# aceB – Malate synthase A in Escherichia coli

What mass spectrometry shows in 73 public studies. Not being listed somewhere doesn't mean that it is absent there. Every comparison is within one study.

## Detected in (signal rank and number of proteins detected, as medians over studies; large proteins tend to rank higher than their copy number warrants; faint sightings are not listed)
• biofilm; #66 of 2100 (2 studies, 43 to 89)
• cultured cells (Escherichia coli with Escherichia phage hildybeyeler); #75 of 2400 (1 study)
• adhered cells; #87 of 1000 (1 study)
• cultured cells; #180 of 1700 (58 studies, middle half 72 to 450)
• cultured cells (Escherichia coli with Piromyces finnis); #320 of 1600 (1 study)
• cultured cells (Escherichia coli with Escherichia virus T7); #490 of 2700 (1 study)
• cultured cells (Escherichia coli with Eggerthella lenta); #510 of 1300 (1 study)

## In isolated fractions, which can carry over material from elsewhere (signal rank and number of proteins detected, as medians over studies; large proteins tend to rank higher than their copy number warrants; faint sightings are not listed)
• culture medium (Escherichia phage lambda with Escherichia coli); #43 of 1500 (1 study)
• cultured cells, soluble fraction; #55 of 2100 (1 study)
• cultured cells, Tris-soluble fraction; #50 of 830 (1 study)
• cultured cells, protein aggregates; #95 of 2400 (1 study)
• cultured cells, 20S particles; #96 of 1100 (1 study)
• cultured cells, membrane vesicles, gradient fraction 11; #120 of 1900 (1 study)
• cultured cells, outer membrane; #69 of 400 (1 study)
• cultured cells, 30S ribosomal particles; #120 of 1000 (1 study)
• cultured cells, soluble high molecular weight fraction; #260 of 1800 (1 study)
• cultured cells, 40S particles; #220 of 1000 (1 study)
• cultured cells, 50S ribosomal particles; #240 of 860 (1 study)
• cultured cells, insoluble fraction; #420 of 1900 (3 studies, 13 to 530)

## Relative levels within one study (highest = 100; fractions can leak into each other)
• fractions of cultured cells: membrane vesicles, gradient fraction 11 100, membrane vesicles, gradient fraction 10 49, membrane vesicles 31, membranes 23, down to membrane vesicles, gradient fraction 3 8
• fractions of cultured cells: Tris-soluble fraction 100, Tris/Triton X-100-soluble fraction 2

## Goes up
• dnaKJ deletion vs wild type [Escherichia coli MG1655 cells grown in LB]: 4.8x (n=2)
• dnaKJ and lon deletion vs wild type [Escherichia coli MG1655 cells grown in LB]: 2.8x (n=2)
• ssrA deletion vs wild type, both with pMW118 vector [Escherichia coli BW25113 cultures carrying the pMW118 vector]: 2.2x (n=3)
• valine added vs no addition, editing-deficient IleRS with clpB deletion [Escherichia coli K-12 cells]: 1.6x (n=4)
• norvaline added vs no addition, editing-deficient IleRS with clpB deletion [Escherichia coli K-12 cells]: 2.1x (n=4)
• valine added vs no addition, editing-deficient IleRS [Escherichia coli K-12 cells]: 1.5x (n=4)
• norvaline added vs no addition, editing-deficient IleRS [Escherichia coli K-12 cells]: 1.9x (n=4)
• nanopillar surface NW-850-5 vs smooth titanium control surface [Escherichia coli K12 cells recovered from titanium discs after 24 h]: 1.6x (n=3)
• fur ryhB double deletion vs wild type, anaerobic growth [uropathogenic Escherichia coli CFT073 cells grown in MOPS glucose minimal medium]: 2.8x (n=3)
• fur ryhB double deletion vs wild type, aerobic growth [uropathogenic Escherichia coli CFT073 cells grown in MOPS glucose minimal medium]: 1.5x (n=3)
• aerobic vs anaerobic growth, wild type [Escherichia coli K-12 MG1655 cells grown in MOPS glucose minimal medium]: 1.6x (n=3)
• exponential phase vs lag phase [Escherichia coli K-12 DH5α cells grown in M9LB medium]: 2.5x (n=3)
• exponential phase vs lag phase [OOPS interphase (protein-RNA adducts) from UV-cross-linked Escherichia coli K-12 DH5α cells grown in M9LB medium]: 3.6x (n=3)
• 0.95 mM glyphosate from start (chronic) vs vehicle control [Escherichia coli K-12 MG1655 cultures in minimal medium]: 1.9x (n=3)
• K4M* strain vs K4e parental strain, during mevalonate production [engineered formatotrophic Escherichia coli K4 strains carrying the mevalonate pathway plasmid]: 1.6x (n=4)
• stationary phase (22 h) vs exponential phase (3 h) [Escherichia coli BLR(DE3) cells grown in Luria Bertani broth]: 3.2x (n=5)

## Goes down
• L31 deletion vs wild type [Escherichia coli K-12 MG1655 cells]: 1.6x (n=3)
• pta mutant vs wild type [Escherichia coli cells]: 4.5x (n=3)
• combined ettA, uup, yheS and ybiT deletion vs wild type [Escherichia coli BW25113 total proteome]: 1.7x (n=2)
• periplasmic hGH production (DsbA signal peptide) vs empty vector [Escherichia coli W3110 Δrha cells carrying a rhamnose-inducible expression vector, grown in LB]: 4.1x (n=3)
• periplasmic hGH production (Hbp signal peptide) vs empty vector [Escherichia coli W3110 Δrha cells carrying a rhamnose-inducible expression vector, grown in LB]: 3.2x (n=3)
• periplasmic hGH production (OmpA signal peptide) vs empty vector [Escherichia coli W3110 Δrha cells carrying a rhamnose-inducible expression vector, grown in LB]: 3.1x (n=3)
• 90 min outgrowth vs stationary phase (0 min) [Escherichia coli K-12 cells growing in LB]: 4.6x (n=2)
• carbon starvation (4 h in M9 salts without carbon) vs exponential growth in LB [Escherichia coli K-12 cultures grown in LB]: 1.7x (n=2)
• relA spoT double mutant vs wild type [Escherichia coli MG1655 cultures grown to mid-log phase]: 1.9x (n=3)
• early stationary phase vs exponential phase [Escherichia coli K-12 DH5α cells grown in M9LB medium]: 2x (n=3)
• early stationary phase vs exponential phase [OOPS interphase (protein-RNA adducts) from UV-cross-linked Escherichia coli K-12 DH5α cells grown in M9LB medium]: 1.8x (n=3)
• reduced CM-AMP1 (sub-lethal) vs untreated [Escherichia coli K-12 cultures]: 1.8x (n=5)
• nitroxoline-resistant mutant M1 vs wild type [Escherichia coli ATCC 25922 grown to early stationary phase in Mueller-Hinton broth]: 1.6x (n=4)
• nitroxoline-resistant mutant M7 vs wild type [Escherichia coli ATCC 25922 grown to early stationary phase in Mueller-Hinton broth]: 1.7x (n=4)
• lon E240K suppressor vs rnpA49 parent, both at 30 C [Escherichia coli K-12 MG1655 cultures]: 1.6x (n=2)
• lon E240K suppressor vs rnpA49 parent, both at 40 C [Escherichia coli K-12 MG1655 cultures]: 1.8x (n=2)
• 5x rnpA49 amplification vs rnpA49 parent, both at 30 C [Escherichia coli K-12 MG1655 cultures]: 1.6x (n=2)
• 5x rnpA49 amplification vs rnpA49 parent, both at 40 C [Escherichia coli K-12 MG1655 cultures]: 1.8x (n=2)
• tusA deletion vs wild type [Escherichia coli BW25113 cells grown anaerobically in LB with nitrate]: 2.6x (n=3)
• corramycin (0.125x MIC) vs DMSO [Escherichia coli ATCC 25922 cells grown in LB to early stationary phase]: 2.9x (n=4)
• evolved K4Me2 vs K4e parental strain [engineered formatotrophic Escherichia coli K4 strains]: 1.6x (n=3)
• glucose plus casamino acids vs glucose only, wild type [Escherichia coli BW25113 cells grown in M9 minimal medium]: 4.2x (n=3)
• glucose plus casamino acids vs glucose only, argR deletion [Escherichia coli BW25113 cells grown in M9 minimal medium]: 3.4x (n=3)
• glucose plus casamino acids vs glucose only, strain LY177 [Escherichia coli cells grown in M9 minimal medium]: 2.9x (n=3)
• 0.05 mM IPTG vs no IPTG, phaB plasmid [engineered E. coli strain MX203 cultures]: 1.8x (n=3)
• 0.5 mM IPTG vs no IPTG, phaB plasmid [engineered E. coli strain MX203 cultures]: 2x (n=3)

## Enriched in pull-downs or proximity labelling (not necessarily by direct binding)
• phosphohistidine analog probe pull-down vs methyl control probe pull-down [photoaffinity probe streptavidin pull-downs from Escherichia coli K-12 lysate]: 7.9x (n=3)

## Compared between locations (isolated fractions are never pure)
• Tris/Triton X-100-soluble fraction vs Tris-soluble fraction [Escherichia coli K-12 MG1655 cells grown in LB to early stationary phase]: 27x lower (n=3)